Title: ldbr – Lariat debranching enzyme, Drosophila melanogaster [Q9VSD7]

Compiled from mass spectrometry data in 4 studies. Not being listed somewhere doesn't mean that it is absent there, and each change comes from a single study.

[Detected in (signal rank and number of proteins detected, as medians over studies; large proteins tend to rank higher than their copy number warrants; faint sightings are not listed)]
- prepupa; #2900 of 6900 (1 study)
- S2R+ cells; #2700 of 4200 (1 study)
- larva; #3000 of 5000 (1 study)

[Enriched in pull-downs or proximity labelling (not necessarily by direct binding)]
- formaldehyde crosslinked vs non-crosslinked — oligo-dT polyA+ RNA pull-downs from Drosophila S2 cells — 16x (n=3)
- poly(I:C) vs poly(C) — nucleic acid affinity pull-downs from lysates of Drosophila melanogaster S2 cells — 2.3x (n=4)